== Mus musculus Large ribosomal subunit protein uL23m (Mrpl23) [O35972] ==

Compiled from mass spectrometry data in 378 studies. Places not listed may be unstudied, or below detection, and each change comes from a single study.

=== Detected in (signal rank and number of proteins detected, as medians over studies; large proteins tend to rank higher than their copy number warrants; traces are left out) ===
  T-cell blasts	no. 500 of 4100 (1 study)
  J774A.1 cells	no. 1200 of 5900 (1 study)
  left ventricle	no. 1200 of 4800 (5 studies, 440 to 2200)
  brown adipose tissue	no. 1300 of 4600 (7 studies, 1300 to 2500)
  cardiomyocytes	no. 1400 of 5500 (3 studies, 610 to 2000)
  C2C12 myotubes	no. 1200 of 3600 (3 studies, 480 to 2200)
  Neuro-2a cells	no. 1400 of 5200 (4 studies, 770 to 1900)
  blood basophils	no. 1200 of 3700 (1 study)
  intestinal epithelial cells	no. 1700 of 7300 (1 study)
  heart infarct border zone	no. 1100 of 2900 (1 study)
  intestinal crypts	no. 1400 of 4100 (1 study)
  intestinal organoids	no. 1600 of 5300 (2 studies, 1400 to 1800)
  heart	no. 1500 of 4300 (24 studies, middle half 1200 to 2000)
  RAW264.7 cells	no. 1700 of 5700 (2 studies, 1400 to 2000)
  fetal liver HSPCs	no. 1400 of 3800 (1 study)
  right ventricle	no. 1600 of 4800 (4 studies, 420 to 3000)
  hepatoma cells	no. 2200 of 8600 (1 study)
  BMA3.1A7 cells	no. 1800 of 5500 (1 study)
  dentate gyrus	no. 1700 of 4700 (1 study)
  primary neurons	no. 2400 of 9200 (1 study)
  pancreatic cancer cells	no. 2100 of 7100 (1 study)
  immortalized bone marrow-derived macrophages	no. 1600 of 4300 (4 studies, 1100 to 3100)
  RAW264.7 cells (Mus musculus with Streptococcus suis)	no. 1300 of 2800 (1 study)
  hippocampal neurons	no. 2300 of 8000 (1 study)
  hematopoietic progenitor cells	no. 2100 of 6600 (1 study)
  soleus muscle	no. 1800 of 4900 (4 studies, 1400 to 2800)
  CD4+ T cells	no. 2200 of 7100 (5 studies, 2000 to 4700)
  primary myoblasts	no. 1900 of 5000 (2 studies, 1600 to 2100)
  small intestine epithelium	no. 1700 of 4200 (2 studies, 1500 to 2000)
  hepatocytes	no. 2100 of 6600 (3 studies, 690 to 4300)
  Hepa 1-6 cells	no. 2100 of 6100 (2 studies, 1900 to 2200)
  CD8+ T cells	no. 2200 of 6600 (11 studies, middle half 2000 to 2400)
  tibialis anterior muscle	no. 1500 of 3000 (1 study)
  Y1 cells	no. 1600 of 3400 (1 study)
  colon absorptive progenitor cells	no. 1100 of 1600 (1 study)
  skeletal muscle fibers	no. 1200 of 1800 (1 study)
  GT1-7 cells	no. 1900 of 4200 (1 study)
  ovary	no. 2600 of 7900 (1 study)
  pancreatic cancer organoids	no. 2100 of 5100 (1 study)
  small cell lung cancer cells	no. 2300 of 5700 (1 study)
  IMG microglial cells	no. 2600 of 7700 (2 studies, 2400 to 2900)
  jejunum	no. 2500 of 6700 (2 studies, 2400 to 2500)
  adipose tissue	no. 2400 of 6500 (1 study)
  astrocytes	no. 2500 of 6800 (2 studies, 2100 to 2800)
  heart left ventricle	no. 1700 of 3200 (2 studies, 960 to 2500)
  frontal cortex	no. 2000 of 4200 (1 study)
  MEF cells	no. 2200 of 5100 (1 study)
  proximal colon	no. 2400 of 5900 (1 study)
  neuroblastoma tumor	no. 2800 of 8200 (2 studies, 2600 to 3100)
  colon	no. 2900 of 8800 (3 studies, 2800 to 3800)
  thoracic aorta	no. 2800 of 7900 (1 study)
  mIMCD-3 cells	no. 2200 of 5100 (2 studies, 2100 to 2300)
  small intestine	no. 2400 of 6000 (2 studies, 1600 to 3200)
  kidney	no. 2400 of 5900 (17 studies, middle half 1900 to 2900)
  Hoxb8 progenitor cells	no. 2200 of 4800 (1 study)
  KP-1 cells	no. 1900 of 3600 (1 study)
  C2C12 cells	no. 2500 of 6100 (2 studies, 2300 to 2700)
  osteoclasts	no. 1900 of 3400 (1 study)
  liver	no. 2400 of 5300 (56 studies, middle half 2100 to 3100)
  preCFU-E bone marrow progenitors	no. 2200 of 4400 (1 study)
  cancer-associated fibroblasts	no. 2500 of 5500 (1 study)
  cortical cultures	no. 2200 of 4200 (1 study)
  cortical cultures (Mus musculus with Human alphaherpesvirus 1)	no. 2100 of 4100 (1 study)
  embryonic stem cells	no. 2400 of 5100 (18 studies, middle half 2000 to 3000)
  distal colon	no. 2600 of 6000 (1 study)
  ileum	no. 2600 of 6100 (1 study)
  embryonic fibroblasts	no. 2800 of 6700 (15 studies, middle half 2400 to 3300)
  γδT17 cells	no. 2600 of 6100 (1 study)
  BV-2 cells	no. 2700 of 6200 (3 studies, 2000 to 2900)
  bone marrow-derived dendritic cells	no. 1700 of 2600 (1 study)
  LM3 cells	no. 2600 of 5800 (1 study)
  muscle satellite cells	no. 1800 of 2700 (1 study)
  retinal progenitor cells	no. 2400 of 4700 (1 study)
  skeletal muscle	no. 2300 of 4200 (6 studies, 1600 to 3000)
  cultured microglia	no. 2900 of 7000 (1 study)
  liver-recruited macrophages	no. 2400 of 4600 (1 study)
  glomerulus	no. 2800 of 6100 (3 studies, 2300 to 3800)
  marginal zone B cells	no. 2500 of 4900 (1 study)
  splenic marginal zone B cells	no. 2500 of 4900 (1 study)
  AML12 cells	no. 2700 of 5800 (2 studies, 2700 to 2800)
  immortalized macrophages	no. 2500 of 4900 (1 study)
  cecum	no. 2400 of 4200 (1 study)
  circle of Willis	no. 2300 of 4000 (1 study)
  primary hepatocytes	no. 2600 of 4900 (2 studies, 2500 to 2700)
  alveolar macrophages	no. 2300 of 4000 (1 study)
  cortical neurons	no. 2700 of 5500 (3 studies, 2300 to 3800)
  blastocyst	no. 2500 of 4300 (4 studies, 1300 to 2700)
  brain endothelial cells	no. 2800 of 5500 (3 studies, 2600 to 4400)
  fibroblasts	no. 3000 of 6400 (2 studies, 2000 to 4000)
  gastruloids	no. 2700 of 5000 (1 study)
  Th2 cells	no. 3200 of 7100 (1 study)
  Th17 cells	no. 2100 of 3100 (1 study)
  T cells	no. 3100 of 6800 (2 studies, 2300 to 4000)
  cardiac outflow tract	no. 3000 of 6200 (1 study)
  lung adenocarcinoma cells	no. 2900 of 5500 (1 study)
  stomach	no. 3500 of 8000 (2 studies, 3300 to 3600)
  kidney tubules	no. 3000 of 6100 (2 studies, 3000 to 3100)
  lung tumor	no. 2600 of 4400 (1 study)
  cytotoxic T cells	no. 3200 of 6600 (5 studies, 2600 to 3400)
  kidney medullary cells	no. 2600 of 4200 (1 study)
  spleen B cells	no. 3100 of 5900 (2 studies, 2900 to 3300)
  neocortex	no. 2900 of 5100 (1 study)
  back skin	no. 2400 of 3600 (1 study)
  intestine	no. 3600 of 7800 (2 studies, 3400 to 3700)
  activated B cells	no. 3600 of 7800 (2 studies, 3300 to 3800)
  gastrocnemius muscle	no. 2800 of 4700 (2 studies, 2600 to 2900)
  spinal cord neural stem cells	no. 3000 of 5400 (1 study)
  embryonic cerebral cortex	no. 3200 of 6200 (2 studies, 3100 to 3300)
  bone marrow-derived macrophages	no. 3200 of 6300 (4 studies, 2000 to 3900)
  blood progenitor cells	no. 3700 of 8300 (1 study)
  Ba/F3 cells	no. 2700 of 4300 (2 studies, 2000 to 3400)
  dorsal root ganglion	no. 3600 of 7900 (3 studies, 2900 to 3700)
  round spermatids	no. 3000 of 5200 (1 study)
  colon epithelial cells	no. 2800 of 4700 (4 studies, 1600 to 3800)
  thymus	no. 3700 of 7800 (3 studies, 1800 to 3700)
  CGR8 cells	no. 3200 of 6000 (1 study)
  calvarial osteoblasts	no. 2900 of 4800 (1 study)
  muscle stem cells	no. 3200 of 5900 (2 studies, 3100 to 3400)
  brain	no. 3300 of 6300 (14 studies, middle half 2900 to 4100)
  large intestine	no. 3600 of 7300 (1 study)
  somites	no. 3700 of 7500 (1 study)
  Pfa1 cells	no. 2700 of 4100 (1 study)
  colon epithelium (Mus musculus with Citrobacter rodentium)	no. 3400 of 6300 (1 study)
  spleen	no. 3900 of 8200 (6 studies, 1900 to 5100)
  head	no. 3300 of 5800 (1 study)
  MutuDC cells	no. 3500 of 6400 (1 study)
  pancreatic islets	no. 4000 of 8400 (3 studies, 2900 to 5800)
  spermatogonia	no. 3400 of 5900 (2 studies, 3000 to 3800)
  pluripotent stem cells	no. 3700 of 7000 (1 study)
  NIH-3T3 cells	no. 3500 of 6200 (4 studies, 2900 to 4500)
  anterior presomitic mesoderm	no. 3800 of 7500 (1 study)
  peritoneal macrophages	no. 3600 of 6800 (1 study)
  hippocampus	no. 3600 of 6600 (9 studies, middle half 3200 to 3900)
  testis	no. 4200 of 8900 (2 studies, 4000 to 4300)
  spinal cord	no. 3200 of 5300 (2 studies, 1500 to 5000)
  embryo	no. 3300 of 5400 (2 studies, 3100 to 3500)
  retina	no. 3400 of 5800 (1 study)
  gonadal white adipocytes	no. 4000 of 7600 (1 study)
  MH22a cells	no. 3600 of 6300 (1 study)
  pericytes	no. 3200 of 5000 (1 study)
  subcutaneous white adipose tissue	no. 3800 of 6900 (2 studies, 3000 to 4600)
  AML cells	no. 3400 of 5600 (1 study)
  spinal cord stem cell cultures	no. 4100 of 7700 (1 study)
  left atrium	no. 3400 of 5300 (2 studies, 3300 to 3400)
  cerebellum	no. 3700 of 6500 (4 studies, 3000 to 4100)
  iKras PDAC cells	no. 3300 of 5100 (1 study)
  thalamus	no. 4400 of 8800 (1 study)
  Paneth cells	no. 3200 of 4600 (1 study)
  neural stem cells	no. 3800 of 6500 (2 studies, 2200 to 5500)
  right atrium	no. 3500 of 5500 (2 studies, 3400 to 3700)
  LLC cells	no. 3500 of 5500 (1 study)
  splenic red pulp macrophages	no. 3800 of 6400 (1 study)
  B cells	no. 4100 of 6800 (2 studies, 3600 to 4500)
  B16 cells	no. 3700 of 5600 (1 study)
  spermatocytes	no. 4200 of 7000 (1 study)
  cerebral cortex	no. 4300 of 7200 (3 studies, 3200 to 4600)
  hypothalamus	no. 4300 of 7100 (2 studies, 3800 to 4800)
  pancreatic epithelial cells	no. 3700 of 5400 (1 study)
  mast cells	no. 4200 of 6600 (1 study)
  posterior presomitic mesoderm	no. 4400 of 7400 (1 study)
  pancreas	no. 4400 of 7400 (2 studies, 4400 to 4500)
  NSC-34 cells	no. 4200 of 6300 (1 study)
  lung	no. 4900 of 8400 (5 studies, 3400 to 5500)
  gonadal adipose tissue	no. 4300 of 6400 (1 study)
  subcutaneous adipose tissue	no. 5100 of 8700 (1 study)
  B16-F10 cells	no. 4800 of 7400 (1 study)
  lymph node T cells	no. 4700 of 7000 (1 study)
  visceral adipose tissue	no. 5200 of 8700 (1 study)
  lung fibroblasts	no. 4700 of 7100 (1 study)
  microglia	no. 5300 of 8000 (2 studies, 3900 to 6700)

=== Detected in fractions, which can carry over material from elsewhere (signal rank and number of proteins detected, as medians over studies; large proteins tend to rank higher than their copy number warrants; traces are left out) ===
  brown adipocytes, mitochondria	no. 440 of 3200 (1 study)
  heart, mitochondria	no. 440 of 2400 (2 studies, 390 to 480)
  hepatic stellate cells, membranes	no. 580 of 3900 (1 study)
  neocortex, 80S ribosomes	no. 570 of 2200 (1 study)
  mesothelial cells, membranes	no. 990 of 6000 (1 study)
  brain microvessels, microvascular fragments	no. 1300 of 9100 (1 study)
  small intestinal epithelial cells, membranes	no. 1300 of 6400 (1 study)
  liver, membranes	no. 990 of 3500 (1 study)
  bone marrow, membranes	no. 1600 of 8500 (1 study)
  kidney, nuclear extract	no. 1500 of 7200 (1 study)
  C2C12 cells, cytoplasm	no. 1700 of 6900 (1 study)
  embryonic stem cells, nucleus	no. 1900 of 6700 (1 study)

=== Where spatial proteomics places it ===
  mitochondrion	liver, E14TG2a cells, RAW264.7 cells

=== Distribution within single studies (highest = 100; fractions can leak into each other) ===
  right ventricle 100, left ventricle 85, left atrium 42, right atrium 37
  kidney 100, thymus 27, spleen 23
  blastocyst 100, morula 43, 8-cell embryo 31, late 2-cell embryo 27, down to 4-cell embryo 15
  BV-2 cells 100, cultured microglia 45, microglia 12
  kidney 100, liver 91, brain 48
  heart 100, liver 56, kidney 55, small intestine 51, down to lung 14
  dorsal spinal cord 100, dorsal root ganglion 35, paw skin 21, sciatic nerve 17
  fractions of 4T1 cells: motile vesicles 100, blebbisomes 76, 2800 g pellet 15, large extracellular vesicles 5, down to small extracellular vesicles 2

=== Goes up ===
  primary B cells from mouse lymph nodes, activated in culture | LPS + IL-4 stimulation vs naive | 2.1x (n=3)
  primary B cells from mouse lymph nodes | activated vs naive | 2x (n=3)
  CD19+ B cells sorted from lymph nodes of adult C57BL/6 mice | LPS and IL-4 (24 h) vs naive | 1.8x (n=3)
  B cells purified from lymph nodes of adult C57BL/6 mice | anti-CD40 (40 h) vs naive | 1.5x (n=3)
  B cells purified from lymph nodes of adult C57BL/6 mice | anti-CD40 + IL-4 (40 h) vs naive | 2.2x (n=3)
  B cells purified from lymph nodes of adult C57BL/6 mice | anti-IgM (40 h) vs naive | 2.1x (n=3)
  B cells purified from lymph nodes of adult C57BL/6 mice | anti-IgM + anti-CD40 (40 h) vs naive | 2.3x (n=3); this study has 2 more such comparisons
  blastocysts from C57BL/6J female x PWK/PhJ male mice, cultured in vitro from 8-cell embryos vs full-grown oocytes of C57BL/6J female mice | blastocyst vs full-grown oocyte | quantified only in Blastocyst (n=2)
  mouse embryonic fibroblasts and early iPSC colonies during reprogramming with Yamanaka factors | CYLD-deficient vs wild-type, day 3 of reprogramming | 1.9x (n=3)
  mouse embryonic fibroblasts and early iPSC colonies during reprogramming with Yamanaka factors | CYLD-deficient vs wild-type, day 4 of reprogramming | 1.8x (n=3)
  mouse embryonic fibroblasts and early iPSC colonies during reprogramming with Yamanaka factors | day 3 vs day 0 of reprogramming, wild-type | 3.1x (n=3)
  gastrocnemius muscle of adult male mice | COX10 knockout vs wild type | 3.7x (n=3)
  Percoll-purified mitochondria from hearts of mice | Mterf4 knockout vs control | 1.6x (n=4)
  Percoll-purified mitochondria from hearts of mice | Lrpprc knockout vs control | 2.8x (n=3)
  immortalized mouse macrophages with CRISPR MARCKS knockout | LPS (6 h) vs untreated, in MARCKS knockout cells | 1.9x (n=3)
  kidney of C57BL/6J mice | 4 weeks vs 1 week of age | 1.6x (n=10)
  mitochondria isolated from liver of adult C3H/HeJ mice | DEN-induced tumor vs saline-treated liver | 2x (n=8)
  liver of male C57BL/6 mice | NPLC0393 vs no NPLC0393, both with CCl4 | 1.4x (n=3)
  liver of mice | liver-specific Lonp1 knockout vs wild type | 7.9x (n=3)
  liver of mice | long-acting glucagon analogue vs vehicle, chow diet | 1.5x (n=4)
  naive CD4+ T cells purified from spleens of mice | 24 h activation with anti-CD3/CD28 vs resting, young mice | 2x (n=3)
  subcutaneous white adipose tissue of male C57BL/6J mice | cold (5 °C) vs thermoneutral (30 °C), 3 weeks | 2.8x (n=5)

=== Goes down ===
  crude mitochondrial fraction from brown adipose tissue of adult mice | cold (6 °C) for 7 days vs thermoneutrality (30 °C) | 1.7x (n=3)
  C2C12 mouse myotubes | sorafenib vs DMSO | 1.6x (n=3)
  in vitro activated cytotoxic T lymphocytes from mouse, maintained in IL-2 | Usp30 knockout vs wild type, IL-2 maintained | 6x (n=4)
  in vitro activated cytotoxic T lymphocytes from mouse, maintained in IL-2 | Usp30 knockout vs wild type, both restimulated with anti-CD3 for 4.5 h | 5.4x (n=4)
  in vitro activated cytotoxic T lymphocytes from mouse, maintained in IL-2 | Usp30 knockout vs wild type, both restimulated with anti-CD3 for 4.5 h plus cycloheximide | 10x (n=4)
  in vitro activated cytotoxic T lymphocytes from mouse, maintained in IL-2 | cycloheximide vs none, during 4.5 h anti-CD3 restimulation, Usp30 knockout | 2x (n=4)
  ultrapure mitochondria isolated from hearts of 17-week-old mice | Ssbp1 knockout vs control | 1.3x (n=5)
  heart tissue of mice | heterozygous Chchd10 mutant knock-in vs wild type | 1.4x (n=4)
  Percoll-purified mitochondria from hearts of mice | Polrmt knockout vs control | 3x (n=9)
  Percoll-purified mitochondria from hearts of mice | Tfam knockout vs control | 2.3x (n=2)
  left ventricular heart tissue of mice with cardiomyocyte-selective Rhot1/2 deletion or controls | cardiomyocyte Rhot1/2 knockout vs control, at 4 weeks of age | 1.5x (n=6)
  neutrophils differentiated from mouse Hoxb8 cells for 4 days vs mouse Hoxb8 cell-derived progenitors, before differentiation | day 4 neutrophils vs day 0 progenitors, control cells | 1.5x (n=3)
  immortalized bone-marrow-derived macrophages from mice | Pam3CSK4 priming then transfected Kdo2-lipid A vs untreated | quantified only in Untreated (n=3)
  immortalized bone-marrow-derived macrophages from mice | Pam3CSK4 priming then transfected lipid IVa vs untreated | quantified only in Untreated (n=3)
  kidney of adult mice | unilateral ureteral obstruction vs sham operation | 1.9x (n=5)
  liver tissue of adult male C57BL/6N mice on a chow diet | IMT vs vehicle, both on a chow diet | 2x (n=3)
  liver tissue of adult male C57BL/6N mice on a high-fat diet | IMT vs vehicle, both on a high-fat diet | 2.1x (n=3)
  ultrapure mitochondria isolated from liver of adult male C57BL/6N mice on a chow diet | IMT vs vehicle, both on a chow diet | 3.6x (n=3)
  ultrapure mitochondria isolated from liver of adult male C57BL/6N mice on a high-fat diet | IMT vs vehicle, both on a high-fat diet | 3.5x (n=3)
  mouse macrophages in culture | Neisseria OMVs (50 µg/mL, 24 h) vs PBS | 1.6x (n=3)
  oocytes isolated from mouse ovaries | postnatal day 5 vs day 2 | 1.6x (n=6)
  oocytes isolated from mouse ovaries | postnatal day 15 vs day 10 | 1.9x (n=6)
  right ventricle of mice | Pkp2 conditional knockout vs control | 1.5x (n=5)

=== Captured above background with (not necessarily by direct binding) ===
  RNA-bound peptides from brain cells of 12-week-old wild-type and R6/2 Huntington's disease model mice | UV cross-linked vs non-cross-linked, wild type | 52x (n=5)
  RNA-bound peptides from brain cells of 12-week-old wild-type and R6/2 Huntington's disease model mice | UV cross-linked vs non-cross-linked, R6/2 model | 27x (n=5)
  affinity pull-downs from cultured mouse cells | wild-type bait pull-down vs control pull-down | quantified only in wild-type bait (n=3)
  anti-FLAG pull-downs from nuclear extracts of mouse E14 embryonic stem cells | Mta3-FLAG pull-down vs untagged control pull-down | quantified only in Mta3 bait (n=3, technical repeats)

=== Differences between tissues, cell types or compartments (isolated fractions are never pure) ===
  extracellular vesicles from mouse 4T1 breast cancer cells | MoVes vs small EVs | 67x higher (n=3)
  extracellular vesicles from mouse 4T1 breast cancer cells | MoVes vs large EVs | 16x higher (n=3)
  Mus musculus | dorsal spinal cord vs dorsal root ganglia | 2.9x higher (n=6)
  Mus musculus mitochondria | heart vs skeletal muscle mitochondria, fed | 1.8x higher (n=5)
  Mus musculus | kidney vs brain | 2x higher (n=2)
  Mus musculus nuclear extract | kidney vs liver, ZT4 | 1.9x higher (n=3)
  Mus musculus nuclear extract | kidney vs liver, ZT7 | 1.7x higher (n=3)
  heart tissue of mice | left atrium vs left ventricle | 2x lower (n=3)
  Mus musculus | liver vs brain | 1.9x higher (n=2)
  Mus musculus | lung vs kidney | quantified only in kidney (n=3)
  Mus musculus nuclear extract | lung vs liver, ZT7 | 2.6x lower (n=3)
  Mus musculus nuclear extract | lung vs liver, ZT10 | 4.6x lower (n=3)
  Mus musculus | preCFU-E vs preMegE, both wild type | 2.2x higher (n=3)
  heart tissue of mice | right atrium vs right ventricle | 2.7x lower (n=3)
  Mus musculus | epithelial cell-enriched fraction vs whole jejunum tissue | 1.6x higher (n=9)
  Mus musculus T-cell blasts | TIS vs parental cell lysate | quantified only in CD4 T cells (n=3)

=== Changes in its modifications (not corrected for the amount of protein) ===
  S118 phosphorylation (O35972): mouse Ba/F3 pro-B cells expressing JAK2 | EPO vs untreated, wild-type JAK2 | 1.6x higher (n=4)